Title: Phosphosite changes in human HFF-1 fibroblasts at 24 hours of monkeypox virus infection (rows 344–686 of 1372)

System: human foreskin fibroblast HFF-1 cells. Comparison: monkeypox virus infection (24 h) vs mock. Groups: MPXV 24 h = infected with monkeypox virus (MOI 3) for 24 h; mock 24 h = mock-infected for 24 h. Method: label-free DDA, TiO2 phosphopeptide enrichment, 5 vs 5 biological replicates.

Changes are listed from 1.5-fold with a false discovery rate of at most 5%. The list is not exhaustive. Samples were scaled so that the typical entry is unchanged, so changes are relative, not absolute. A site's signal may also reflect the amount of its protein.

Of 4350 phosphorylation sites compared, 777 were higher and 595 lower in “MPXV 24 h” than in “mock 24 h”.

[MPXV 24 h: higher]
gene	residue	protein_id	name	factor	consistent_replicates
ZNRF2	S145 and/or S151	Q8NHG8	E3 ubiquitin-protein ligase ZNRF2	3.3-fold	5/5
RIC1	S1017	Q4ADV7	Guanine nucleotide exchange factor subunit RIC1	3.3-fold	5/5
DSP	S1127	P15924	Desmoplakin	3.3-fold	5/5
USP36	S610	Q9P275	Ubiquitin carboxyl-terminal hydrolase 36	3.3-fold	4/4
RBM34	S14	P42696	RNA-binding protein 34	3.2-fold	5/5
EIF4B	S422	P23588	Eukaryotic translation initiation factor 4B	3.2-fold	5/5
VAMP3/VAMP2/VAMP1	S44	Q15836	Vesicle-associated membrane protein 3	3.2-fold	5/5
PNN	S96	Q9H307	Pinin	3.2-fold	5/5
CCDC9	S386	Q9Y3X0	Coiled-coil domain-containing protein 9	3.2-fold	5/5
KTN1	S1313	Q86UP2	Kinectin	3.2-fold	5/5
SHROOM3	S819	Q8TF72	Protein Shroom3	3.2-fold	5/5
SRRM2	T1177	Q9UQ35	Serine/arginine repetitive matrix protein 2	3.2-fold	4/4
PXN	S106	P49023	Paxillin	3.2-fold	5/5
VPS4B	S93	O75351	Vacuolar protein sorting-associated protein 4B	3.2-fold	5/5
SRPK2	T498	P78362	SRSF protein kinase 2	3.2-fold	2/2
EEF2	T57 and/or T59	P13639	Elongation factor 2	3.1-fold	5/5
RIPOR1	S334	Q6ZS17	Rho family-interacting cell polarization regulator 1	3.1-fold	5/5
MAP4	S1151	P27816	Microtubule-associated protein 4	3.1-fold	5/5
SMC3	S1065	Q9UQE7	Structural maintenance of chromosomes protein 3	3.1-fold	5/5
MAP1A	S2235 and/or S2238	P78559	Microtubule-associated protein 1A	3.1-fold	3/3
MAP1B	S1262	P46821	Microtubule-associated protein 1B	3.1-fold	2/2
SRPK2	S497	P78362	SRSF protein kinase 2	3.1-fold	3/3
HBS1L	S67	Q9Y450	HBS1-like protein	3.1-fold	5/5
TBC1D10B	S687	Q4KMP7	TBC1 domain family member 10B	3.1-fold	5/5
TBC1D10B	S707	Q4KMP7	TBC1 domain family member 10B	3.1-fold	5/5
RPS6KA3	S715	P51812	Ribosomal protein S6 kinase alpha-3	3.1-fold	4/4
UBE2V1	S146	Q13404	Ubiquitin-conjugating enzyme E2 variant 1	3.1-fold	5/5
RAD23B	T155	P54727	UV excision repair protein RAD23 homolog B	3-fold	5/5
USP36	S618	Q9P275	Ubiquitin carboxyl-terminal hydrolase 36	3-fold	3/3
DBNL	S274	Q9UJU6	Drebrin-like protein	3-fold	3/3
PIEZO1	S1396	Q92508	Piezo-type mechanosensitive ion channel component 1	3-fold	3/3
LMO7	S1493	Q8WWI1	LIM domain only protein 7	3-fold	5/5
KLC1	S524	Q07866	Kinesin light chain 1	3-fold	5/5
KLC1	S521	Q07866	Kinesin light chain 1	3-fold	5/5
FARP1	S20	Q9Y4F1	FERM, ARHGEF and pleckstrin domain-containing protein 1	3-fold	2/2
RSRC2	S32	Q7L4I2	Arginine/serine-rich coiled-coil protein 2	3-fold	5/5
GIT1	S362	Q9Y2X7	ARF GTPase-activating protein GIT1	3-fold	4/4
ACIN1	S240	Q9UKV3	Apoptotic chromatin condensation inducer in the nucleus	3-fold	5/5
VIM	S144	P08670	Vimentin	3-fold	5/5
TAOK1	S421	Q7L7X3	Serine/threonine-protein kinase TAO1	3-fold	5/5
NES	S934	P48681	Nestin	3-fold	5/5
RANBP2/RGPD4/RGPD3/…	S2246	P49792	E3 SUMO-protein ligase RanBP2	2.9-fold	5/5
NMD3	S468	Q96D46	60S ribosomal export protein NMD3	2.9-fold	5/5
AFF4	S1043	Q9UHB7	AF4/FMR2 family member 4	2.9-fold	5/5
PCM1	S386	Q15154	Pericentriolar material 1 protein	2.9-fold	3/3
SRPK2	S494	P78362	SRSF protein kinase 2	2.9-fold	5/5
MAP1B	S1772	P46821	Microtubule-associated protein 1B	2.9-fold	5/5
PDXDC1	S779	Q6P996	Pyridoxal-dependent decarboxylase domain-containing protein 1	2.9-fold	5/5
SLC16A3	S464	O15427	Monocarboxylate transporter 4	2.9-fold	5/5
ERBIN	S857	Q96RT1	Erbin	2.9-fold	4/4
PARVA	S14	Q9NVD7	Alpha-parvin	2.9-fold	5/5
USP15	S229	Q9Y4E8	Ubiquitin carboxyl-terminal hydrolase 15	2.9-fold	5/5
SIPA1	S839	Q96FS4	Signal-induced proliferation-associated protein 1	2.9-fold	5/5
SIPA1	S837	Q96FS4	Signal-induced proliferation-associated protein 1	2.9-fold	5/5
PARVA	S19	Q9NVD7	Alpha-parvin	2.9-fold	5/5
PXN	S137	P49023	Paxillin	2.9-fold	3/3
PLEC	S4396	Q15149	Plectin	2.9-fold	5/5
LRRFIP1	S733	Q32MZ4	Leucine-rich repeat flightless-interacting protein 1	2.9-fold	3/3
BCL9L	S118	Q86UU0	B-cell CLL/lymphoma 9-like protein	2.8-fold	5/5
PALM2AKAP2	S624	Q9Y2D5	PALM2-AKAP2 fusion protein	2.8-fold	5/5
BAG3	S377	O95817	BAG family molecular chaperone regulator 3	2.8-fold	5/5
EIF4G3	S230	O43432	Eukaryotic translation initiation factor 4 gamma 3	2.8-fold	5/5
KIDINS220	S1555	Q9ULH0	Kinase D-interacting substrate of 220 kDa	2.8-fold	5/5
BAG3	S386	O95817	BAG family molecular chaperone regulator 3	2.8-fold	5/5
PEX1	S1211	O43933	Peroxisomal ATPase PEX1	2.8-fold	5/5
SPAG9	S329	O60271	C-Jun-amino-terminal kinase-interacting protein 4	2.8-fold	5/5
WDR91	S256	A4D1P6	WD repeat-containing protein 91	2.8-fold	3/3
SAFB	S601	Q15424	Scaffold attachment factor B1	2.8-fold	5/5
HSPB6	S16	O14558	Heat shock protein beta-6	2.8-fold	5/5
TLN1	S467	Q9Y490	Talin-1	2.8-fold	5/5
SGTA	S301	O43765	Small glutamine-rich tetratricopeptide repeat-containing protein alpha	2.8-fold	5/5
PPP1R12A	S509	O14974	Protein phosphatase 1 regulatory subunit 12A	2.8-fold	5/5
FNTA	S373	P49354	Protein farnesyltransferase/geranylgeranyltransferase type-1 subunit alpha	2.8-fold	5/5
MARCKS	S118	P29966	Myristoylated alanine-rich C-kinase substrate	2.7-fold	5/5
TOP2A	S1247	P11388	DNA topoisomerase 2-alpha	2.7-fold	5/5
ECT2	S367 and/or S370	Q9H8V3	Protein ECT2	2.7-fold	5/5
VIM	S419	P08670	Vimentin	2.7-fold	5/5
DCAF6	S336	Q58WW2	DDB1- and CUL4-associated factor 6	2.7-fold	5/5
MTMR6	S561	Q9Y217	Phosphatidylinositol-3,5-bisphosphate 3-phosphatase MTMR6	2.7-fold	3/3
TNKS1BP1	S228	Q9C0C2	182 kDa tankyrase-1-binding protein	2.7-fold	5/5
NCBP1	T21	Q09161	Nuclear cap-binding protein subunit 1	2.7-fold	5/5
TMSB4X	S2	P62328	Thymosin beta-4	2.7-fold	5/5
EPB41L2	S715	O43491	Band 4.1-like protein 2	2.7-fold	3/3
CTTN	S405	Q14247	Src substrate cortactin	2.7-fold	5/5
PTPN12	S673	Q05209	Tyrosine-protein phosphatase non-receptor type 12	2.7-fold	5/5
RALY	S244	Q9UKM9	RNA-binding protein Raly	2.7-fold	3/3
SAFB	S604	Q15424	Scaffold attachment factor B1	2.7-fold	5/5
KIAA0930	S289 and/or T293	Q6ICG6	Uncharacterized protein KIAA0930	2.7-fold	5/5
CCNYL1	S112	Q8N7R7	Cyclin-Y-like protein 1	2.7-fold	2/2
LARP7	S298	Q4G0J3	La-related protein 7	2.7-fold	5/5
THRAP3	S379	Q9Y2W1	Thyroid hormone receptor-associated protein 3	2.6-fold	3/3
ZC3H11A/ZC3H11B	S758	O75152	Zinc finger CCCH domain-containing protein 11A	2.6-fold	5/5
EIF4EBP2	S65	Q13542	Eukaryotic translation initiation factor 4E-binding protein 2	2.6-fold	5/5
HCFC1	S666	P51610	Host cell factor 1	2.6-fold	5/5
CLASP1	S646	Q7Z460	CLIP-associating protein 1	2.6-fold	5/5
NIBAN2	S696	Q96TA1	Protein Niban 2	2.6-fold	5/5
EIF4B	T420	P23588	Eukaryotic translation initiation factor 4B	2.6-fold	4/4
EIF4G3	S232	O43432	Eukaryotic translation initiation factor 4 gamma 3	2.6-fold	5/5
PPP1R12C	S407	Q9BZL4	Protein phosphatase 1 regulatory subunit 12C	2.6-fold	5/5
ARHGAP12	S215	Q8IWW6	Rho GTPase-activating protein 12	2.6-fold	3/3
ARHGAP12	S213	Q8IWW6	Rho GTPase-activating protein 12	2.6-fold	3/3
C2CD2L	S662	O14523	Phospholipid transfer protein C2CD2L	2.6-fold	5/5
ACIN1	S710	Q9UKV3	Apoptotic chromatin condensation inducer in the nucleus	2.6-fold	5/5
C2CD5	S293	Q86YS7	C2 domain-containing protein 5	2.6-fold	5/5
CTTN	T401	Q14247	Src substrate cortactin	2.6-fold	5/5
DNAJC6	S654	O75061	Auxilin	2.6-fold	4/4
PARVA	S8	Q9NVD7	Alpha-parvin	2.6-fold	5/5
VIM	S39	P08670	Vimentin	2.6-fold	5/5
SLBP	S20 and/or S23	Q14493	Histone RNA hairpin-binding protein	2.6-fold	5/5
DNAJC21	S423	Q5F1R6	DnaJ homolog subfamily C member 21	2.6-fold	5/5
PLEC	S149	Q15149	Plectin	2.6-fold	5/5
DIDO1	S1456	Q9BTC0	Death-inducer obliterator 1	2.5-fold	5/5
PALLD	S893	Q8WX93	Palladin	2.5-fold	5/5
ZBTB21	S411	Q9ULJ3	Zinc finger and BTB domain-containing protein 21	2.5-fold	5/5
PNN	S100	Q9H307	Pinin	2.5-fold	5/5
DYNC1I2	S92	Q13409	Cytoplasmic dynein 1 intermediate chain 2	2.5-fold	3/3
PDLIM5	S309	Q96HC4	PDZ and LIM domain protein 5	2.5-fold	5/5
ARHGEF11	T1462	O15085	Rho guanine nucleotide exchange factor 11	2.5-fold	5/5
ATXN2L	S111	Q8WWM7	Ataxin-2-like protein	2.5-fold	5/5
RSRC2	S30	Q7L4I2	Arginine/serine-rich coiled-coil protein 2	2.5-fold	5/5
HMGN3	S93	Q15651	High mobility group nucleosome-binding domain-containing protein 3	2.5-fold	4/4
DNAJC6	S658	O75061	Auxilin	2.5-fold	4/4
MYLK	S1776	Q15746	Myosin light chain kinase, smooth muscle	2.5-fold	5/5

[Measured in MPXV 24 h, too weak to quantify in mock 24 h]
gene_name	residue	accession	name	replicates_detected
SEC31A	S532	O94979	Protein transport protein Sec31A	5/5
EP300	S1726	Q09472	Histone acetyltransferase p300	4/5
TUT7	S132	Q5VYS8	Terminal uridylyltransferase 7	5/5
NIFK	S247	Q9BYG3	MKI67 FHA domain-interacting nucleolar phosphoprotein	4/5
HDGF	S239	P51858	Hepatoma-derived growth factor	5/5
FAM120A	S513	Q9NZB2	Constitutive coactivator of PPAR-gamma-like protein 1	5/5
EIF1	S2	P41567	Eukaryotic translation initiation factor 1	4/5
EML4	S978	Q9HC35	Echinoderm microtubule-associated protein-like 4	4/5
PNPLA6	S1339	Q8IY17	Patatin-like phospholipase domain-containing protein 6	5/5
DENND1A	S536	Q8TEH3	DENN domain-containing protein 1A	4/5
VCP	S3	P55072	Transitional endoplasmic reticulum ATPase	4/5
NAA30	S199	Q147X3	N-alpha-acetyltransferase 30	4/5
LIMCH1	S169	Q9UPQ0	LIM and calponin homology domains-containing protein 1	4/5
SRRM2	S834	Q9UQ35	Serine/arginine repetitive matrix protein 2	4/5
RPLP2	S79	P05387	Large ribosomal subunit protein P2	5/5
AKAP13	S650	Q12802	A-kinase anchor protein 13	5/5
SRRM1	S414	Q8IYB3	Serine/arginine repetitive matrix protein 1	5/5
TEX2	S270	Q8IWB9	Testis-expressed protein 2	5/5
PPP1R18	S307	Q6NYC8	Phostensin	5/5
PTK2	S910	Q05397	Focal adhesion kinase 1	4/5
JMJD1C	S379	Q15652	Probable JmjC domain-containing histone demethylation protein 2C	5/5
NAP1L4	S12	Q99733	Nucleosome assembly protein 1-like 4	5/5
PUM1	S124	Q14671	Pumilio homolog 1	4/5
IRS1	S307	P35568	Insulin receptor substrate 1	4/5
MYO18A	S1528	Q92614	Unconventional myosin-XVIIIa	5/5
AKAP8	S328	O43823	A-kinase anchor protein 8	4/5
RACK1	S276	P63244	Small ribosomal subunit protein RACK1	4/5
MIDEAS	S996	Q6PJG2	Mitotic deacetylase-associated SANT domain protein	5/5
YBX3	S318	P16989	Y-box-binding protein 3	4/5
SF3B2	S289	Q13435	Splicing factor 3B subunit 2	4/5
COBLL1	T1056	Q53SF7	Cordon-bleu protein-like 1	4/5
MAP4K5	S433	Q9Y4K4	Mitogen-activated protein kinase kinase kinase kinase 5	4/5
PNPLA6	S1344	Q8IY17	Patatin-like phospholipase domain-containing protein 6	5/5
SMC1A	S358 and/or S360	Q14683	Structural maintenance of chromosomes protein 1A	4/5
NES	S713	P48681	Nestin	5/5
ULK1	T456	O75385	Serine/threonine-protein kinase ULK1	5/5
KAT7	S52	O95251	Histone acetyltransferase KAT7	4/5
PAWR	T230	Q96IZ0	PRKC apoptosis WT1 regulator protein	5/5
RPL8	T249 and/or T251	P62917	Large ribosomal subunit protein uL2	5/5
DNMT1	S143	P26358	DNA (cytosine-5)-methyltransferase 1	4/5
ABCF1	S595	Q8NE71	ATP-binding cassette sub-family F member 1	4/5
EEF1D	S70	P29692	Elongation factor 1-delta	5/5
CAPRIN1	T306	Q14444	Caprin-1	4/5
FZD6	S620 and/or S624	O60353	Frizzled-6	5/5
MAPK12	T183 and/or Y185	P53778	Mitogen-activated protein kinase 12	5/5
EPRS1	S1000	P07814	Bifunctional glutamate/proline--tRNA ligase	5/5
MXRA7	S191	P84157	Matrix-remodeling-associated protein 7	4/5
PALS1	S25	Q8N3R9	Protein PALS1	4/5
HMGA1	S2	P17096	High mobility group protein HMG-I/HMG-Y	4/5
SPEN	S623	Q96T58	Msx2-interacting protein	5/5
EHBP1	S710	Q8NDI1	EH domain-binding protein 1	5/5
WDR62	S49 and/or T50	O43379	WD repeat-containing protein 62	4/5
RREB1	S1475	Q92766	Ras-responsive element-binding protein 1	4/5
MSI2	S6	Q96DH6	RNA-binding protein Musashi homolog 2	4/5
HMGA1	S8	P17096	High mobility group protein HMG-I/HMG-Y	4/5
SNX17	S415 and/or S421	Q15036	Sorting nexin-17	5/5
TCEA1	S109	P23193	Transcription elongation factor A protein 1	4/5
MAP3K3	S166	Q99759	Mitogen-activated protein kinase kinase kinase 3	4/5
DLGAP5	S774	Q15398	Disks large-associated protein 5	5/5
FARP1	S23	Q9Y4F1	FERM, ARHGEF and pleckstrin domain-containing protein 1	4/5
EIF3A	S584	Q14152	Eukaryotic translation initiation factor 3 subunit A	4/5
MRC2	S1470	Q9UBG0	C-type mannose receptor 2	5/5
EPRS1	S999	P07814	Bifunctional glutamate/proline--tRNA ligase	4/5
ARHGAP35	Y1105	Q9NRY4	Rho GTPase-activating protein 35	4/5
NES	S627	P48681	Nestin	4/5
PKN2	T124	Q16513	Serine/threonine-protein kinase N2	4/5
RNF213	S217	Q63HN8	E3 ubiquitin-protein ligase RNF213	4/5
HSPB1	S199	P04792	Heat shock protein beta-1	5/5
NEK1	S664	Q96PY6	Serine/threonine-protein kinase Nek1	4/5
EFS	S298	O43281	Embryonal Fyn-associated substrate	5/5
EFS	S301	O43281	Embryonal Fyn-associated substrate	5/5
MVP	S445	Q14764	Major vault protein	5/5
MTDH	S251	Q86UE4	Protein LYRIC	5/5
TPM3/TPM1	S216	P06753	Tropomyosin alpha-3 chain	4/5
HNRNPA2B1	S212	P22626	Heterogeneous nuclear ribonucleoproteins A2/B1	5/5
ATM	S2996	Q13315	Serine-protein kinase ATM	5/5
OTUD4	S1006	Q01804	OTU domain-containing protein 4	4/5
STOM	S10	P27105	Stomatin	5/5
NUP98	S673	P52948	Nuclear pore complex protein Nup98-Nup96	4/5
LARP1	T770	Q6PKG0	La-related protein 1	4/5
WNK1	S599	Q9H4A3	Serine/threonine-protein kinase WNK1	4/5
PAPOLG	S508	Q9BWT3	Poly(A) polymerase gamma	4/5
PHLDB2	S212	Q86SQ0	Pleckstrin homology-like domain family B member 2	5/5
FAM120A	S933	Q9NZB2	Constitutive coactivator of PPAR-gamma-like protein 1	5/5
PWP1	S485	Q13610	Periodic tryptophan protein 1 homolog	5/5
CCT3	S252	P49368	T-complex protein 1 subunit gamma	5/5
SOS1	S1134 and/or S1137	Q07889	Son of sevenless homolog 1	5/5
CC2D1A	S455	Q6P1N0	Coiled-coil and C2 domain-containing protein 1A	4/5
RPS28	T38	P62857	Small ribosomal subunit protein eS28	5/5
MSN	S407	P26038	Moesin	5/5
ARHGEF1	S863	Q92888	Rho guanine nucleotide exchange factor 1	5/5
EPHA2	Y588	P29317	Ephrin type-A receptor 2	4/5
SRRM1	T416	Q8IYB3	Serine/arginine repetitive matrix protein 1	5/5
TAGLN2	T180	P37802	Transgelin-2	5/5
FCHSD2	S644	O94868	F-BAR and double SH3 domains protein 2	4/5
SLC66A2	S110	Q8N2U9	Solute carrier family 66 member 2	4/5

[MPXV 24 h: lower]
symbol	residue	accession	description	factor	consistent_replicates
EIF4G1	S1194	Q04637	Eukaryotic translation initiation factor 4 gamma 1	3-fold	3/3
CTPS1	S571	P17812	CTP synthase 1	3-fold	3/3
IRS1	S1078	P35568	Insulin receptor substrate 1	3-fold	5/5
CBX5	S92	P45973	Chromobox protein homolog 5	3-fold	3/3
TBX2	S705 and/or S710	Q13207	T-box transcription factor TBX2	3-fold	4/4
AHNAK2	S294	Q8IVF2	Protein AHNAK2	3-fold	5/5
SRRM2	S864	Q9UQ35	Serine/arginine repetitive matrix protein 2	3-fold	2/2
FAM53C	S232	Q9NYF3	Protein FAM53C	3-fold	2/2
PAK4	S99	O96013	Serine/threonine-protein kinase PAK 4	3-fold	3/3
VPS4A	S97	Q9UN37	Vacuolar protein sorting-associated protein 4A	3-fold	4/4
FRMD6	S544	Q96NE9	FERM domain-containing protein 6	3-fold	5/5
PTPN13	S911	Q12923	Tyrosine-protein phosphatase non-receptor type 13	3-fold	5/5
HUWE1	S2365	Q7Z6Z7	E3 ubiquitin-protein ligase HUWE1	3-fold	4/5
MYL9/MYL12A/MYL12B	T19	P24844	Myosin regulatory light polypeptide 9	3-fold	5/5
MLF2	S238	Q15773	Myeloid leukemia factor 2	3-fold	3/3
SH3BP4	S279	Q9P0V3	SH3 domain-binding protein 4	2.9-fold	3/3
NFIC	S339	P08651	Nuclear factor 1 C-type	2.9-fold	5/5
NHSL3	S858 and/or S862	Q9P206	NHS-like protein 3	2.9-fold	4/4
EML4	S144	Q9HC35	Echinoderm microtubule-associated protein-like 4	2.9-fold	4/4
RUNX1	S21	Q01196	Runt-related transcription factor 1	2.9-fold	3/3
RUNX1	T14	Q01196	Runt-related transcription factor 1	2.9-fold	5/5
PCDH18	S891	Q9HCL0	Protocadherin-18	2.9-fold	2/2
PAK4	S104	O96013	Serine/threonine-protein kinase PAK 4	2.9-fold	5/5
TCF4	S515	P15884	Transcription factor 4	2.9-fold	4/4
SHROOM3	T576 and/or S582	Q8TF72	Protein Shroom3	2.9-fold	3/3
HMGA2	S105	P52926	High mobility group protein HMGI-C	2.9-fold	5/5
FAT4	S4876	Q6V0I7	Protocadherin Fat 4	2.8-fold	5/5
SRRM2	S1552	Q9UQ35	Serine/arginine repetitive matrix protein 2	2.8-fold	5/5
NDRG1	S333	Q92597	Protein NDRG1	2.8-fold	3/3
TTC7A	S647	Q9ULT0	Tetratricopeptide repeat protein 7A	2.8-fold	3/3
AHNAK	S5851	Q09666	Neuroblast differentiation-associated protein AHNAK	2.8-fold	5/5
RAPH1	S17	Q70E73	Ras-associated and pleckstrin homology domains-containing protein 1	2.8-fold	5/5
PLEC	S4613	Q15149	Plectin	2.8-fold	5/5
SRRM1	S530	Q8IYB3	Serine/arginine repetitive matrix protein 1	2.8-fold	3/3
SRRM1	S524 and/or S528	Q8IYB3	Serine/arginine repetitive matrix protein 1	2.8-fold	3/3
SRRM2	S912	Q9UQ35	Serine/arginine repetitive matrix protein 2	2.8-fold	5/5
PDHA1/PDHA2	S300	P08559	Pyruvate dehydrogenase E1 component subunit alpha, somatic form, mitochondrial	2.8-fold	5/5
CTNND1	S346	O60716	Catenin delta-1	2.8-fold	4/4
TGOLN2	S298	O43493	Trans-Golgi network integral membrane protein 2	2.8-fold	5/5
ARHGEF2	S151	Q92974	Rho guanine nucleotide exchange factor 2	2.8-fold	3/3
AHNAK	S5448	Q09666	Neuroblast differentiation-associated protein AHNAK	2.7-fold	5/5
TGFB1I1	S194	O43294	Transforming growth factor beta-1-induced transcript 1 protein	2.7-fold	5/5
BCLAF1	T257	Q9NYF8	Bcl-2-associated transcription factor 1	2.7-fold	5/5
TP53BP1	S1219	Q12888	TP53-binding protein 1	2.7-fold	5/5
TNS1	S1418	Q9HBL0	Tensin-1	2.7-fold	5/5
TJP2	S441	Q9UDY2	Tight junction protein 2	2.7-fold	4/4
CARHSP1	S41	Q9Y2V2	Calcium-regulated heat-stable protein 1	2.7-fold	5/5
TMPO	T154	P42166	Lamina-associated polypeptide 2, isoform alpha	2.7-fold	2/2
ERCC6L	S1069	Q2NKX8	DNA excision repair protein ERCC-6-like	2.7-fold	3/3
PTPRK	S856	Q15262	Receptor-type tyrosine-protein phosphatase kappa	2.7-fold	2/2
EML4	S146	Q9HC35	Echinoderm microtubule-associated protein-like 4	2.7-fold	5/5
DCAF8	S99	Q5TAQ9	DDB1- and CUL4-associated factor 8	2.7-fold	2/2
PXN	S85	P49023	Paxillin	2.7-fold	4/4
BCL7B	S122	Q9BQE9	B-cell CLL/lymphoma 7 protein family member B	2.7-fold	4/4
BCL7B	S112	Q9BQE9	B-cell CLL/lymphoma 7 protein family member B	2.7-fold	4/4
MTCL1	S1808	Q9Y4B5	Microtubule cross-linking factor 1	2.7-fold	3/3
EMD	S171	P50402	Emerin	2.7-fold	4/4
HMGA2	S101	P52926	High mobility group protein HMGI-C	2.7-fold	5/5
PLEKHA6	S777	Q9Y2H5	Pleckstrin homology domain-containing family A member 6	2.6-fold	3/3
IGFBP5	T124	P24593	Insulin-like growth factor-binding protein 5	2.6-fold	4/4
PTPN13	S499 and/or S502	Q12923	Tyrosine-protein phosphatase non-receptor type 13	2.6-fold	3/3
FN1	S2475	P02751	Fibronectin	2.6-fold	5/5
SIPA1L1	S1708	O43166	Signal-induced proliferation-associated 1-like protein 1	2.6-fold	2/2
SIPA1L1	S1711	O43166	Signal-induced proliferation-associated 1-like protein 1	2.6-fold	2/2
CTNNA1/CTNNA2	S655	P35221	Catenin alpha-1	2.6-fold	5/5
TP53BP1	S1216	Q12888	TP53-binding protein 1	2.6-fold	4/4
GJA1	S365	P17302	Gap junction alpha-1 protein	2.6-fold	5/5
LMO7	S706	Q8WWI1	LIM domain only protein 7	2.6-fold	5/5
ZYX	S281	Q15942	Zyxin	2.6-fold	5/5
PDS5A	S1305	Q29RF7	Sister chromatid cohesion protein PDS5 homolog A	2.6-fold	2/2
SF1	S80 and/or S82	Q15637	Splicing factor 1	2.6-fold	5/5
LEMD2	S138	Q8NC56	LEM domain-containing protein 2	2.6-fold	5/5
KIF4A/KIF4B	S394	O95239	Chromosome-associated kinesin KIF4A	2.6-fold	2/2
LMO7	T1048	Q8WWI1	LIM domain only protein 7	2.6-fold	5/5
CASKIN2	S697 and/or S700	Q8WXE0	Caskin-2	2.6-fold	4/4
RAPH1	S5	Q70E73	Ras-associated and pleckstrin homology domains-containing protein 1	2.6-fold	4/4
CTNND1	S252	O60716	Catenin delta-1	2.6-fold	5/5
CFL1	S3	P23528	Cofilin-1	2.6-fold	5/5
KAT7	S124 and/or T128	O95251	Histone acetyltransferase KAT7	2.5-fold	2/2
HTATSF1	S624	O43719	17S U2 SnRNP complex component HTATSF1	2.5-fold	5/5
WASHC2A/WASHC2C	S333	Q641Q2	WASH complex subunit 2A	2.5-fold	5/5
TBX2	S386	Q13207	T-box transcription factor TBX2	2.5-fold	4/4
TBX2	S379	Q13207	T-box transcription factor TBX2	2.5-fold	4/4
SON	S1948	P18583	Protein SON	2.5-fold	5/5
MKI67	S538 and/or T543	P46013	Proliferation marker protein Ki-67	2.5-fold	4/4
PML	S518 and/or S527	P29590	Protein PML	2.5-fold	5/5
IGFBP5	S116	P24593	Insulin-like growth factor-binding protein 5	2.5-fold	5/5
ABCF1	T108	Q8NE71	ATP-binding cassette sub-family F member 1	2.5-fold	4/4
PALLD	S1118	Q8WX93	Palladin	2.5-fold	5/5
PCDHGC3	S780 and/or S784	Q9UN70	Protocadherin gamma-C3	2.5-fold	5/5
AKT1S1	S212	Q96B36	Proline-rich AKT1 substrate 1	2.5-fold	5/5
IRF2BPL	S334	Q9H1B7	Probable E3 ubiquitin-protein ligase IRF2BPL	2.5-fold	5/5
GJA1	S325	P17302	Gap junction alpha-1 protein	2.5-fold	3/3
GJA1	S364	P17302	Gap junction alpha-1 protein	2.5-fold	5/5
BPTF	S2465	Q12830	Nucleosome-remodeling factor subunit BPTF	2.5-fold	5/5
ZC3H18	S110	Q86VM9	Zinc finger CCCH domain-containing protein 18	2.4-fold	2/2
PCDH18	S782	Q9HCL0	Protocadherin-18	2.4-fold	5/5
PALLD	S1116	Q8WX93	Palladin	2.4-fold	5/5
MTCL1	S1791	Q9Y4B5	Microtubule cross-linking factor 1	2.4-fold	2/2
IRF2BPL	S337	Q9H1B7	Probable E3 ubiquitin-protein ligase IRF2BPL	2.4-fold	2/2
EXOC1	S470	Q9NV70	Exocyst complex component 1	2.4-fold	5/5
BCLAF1	S268	Q9NYF8	Bcl-2-associated transcription factor 1	2.4-fold	5/5
ANLN	S561	Q9NQW6	Anillin	2.4-fold	5/5
HTATSF1	S616	O43719	17S U2 SnRNP complex component HTATSF1	2.4-fold	5/5
GAS2L1	S436 and/or S438	Q99501	GAS2-like protein 1	2.4-fold	4/4
RALY	S288	Q9UKM9	RNA-binding protein Raly	2.4-fold	5/5
SRRM2	S1502	Q9UQ35	Serine/arginine repetitive matrix protein 2	2.4-fold	5/5
SRRM1	S743	Q8IYB3	Serine/arginine repetitive matrix protein 1	2.4-fold	4/4
EPRS1	S882	P07814	Bifunctional glutamate/proline--tRNA ligase	2.4-fold	3/3
BCL9L	S942	Q86UU0	B-cell CLL/lymphoma 9-like protein	2.4-fold	2/2
U2AF2	S79	P26368	Splicing factor U2AF 65 kDa subunit	2.4-fold	5/5
TNKS1BP1	S872	Q9C0C2	182 kDa tankyrase-1-binding protein	2.4-fold	4/4
PALLD	S1121	Q8WX93	Palladin	2.4-fold	5/5
AKT1S1	S203	Q96B36	Proline-rich AKT1 substrate 1	2.3-fold	5/5
TLE4	S206 and/or S208	Q04727	Transducin-like enhancer protein 4	2.3-fold	5/5
SRRM2	S1387	Q9UQ35	Serine/arginine repetitive matrix protein 2	2.3-fold	5/5
PDHA1/PDHA2	S293	P08559	Pyruvate dehydrogenase E1 component subunit alpha, somatic form, mitochondrial	2.3-fold	5/5
SRRM2	S1320	Q9UQ35	Serine/arginine repetitive matrix protein 2	2.3-fold	5/5
SEPTIN9	T42	Q9UHD8	Septin-9	2.3-fold	2/2
RAB11FIP5	S176	Q9BXF6	Rab11 family-interacting protein 5	2.3-fold	5/5
LMOD1	S133	P29536	Leiomodin-1	2.3-fold	5/5
SIPA1L1	S255	O43166	Signal-induced proliferation-associated 1-like protein 1	2.3-fold	4/4
SRRM2	S435	Q9UQ35	Serine/arginine repetitive matrix protein 2	2.3-fold	4/5
LMNA	S414	P02545	Prelamin-A/C	2.3-fold	4/4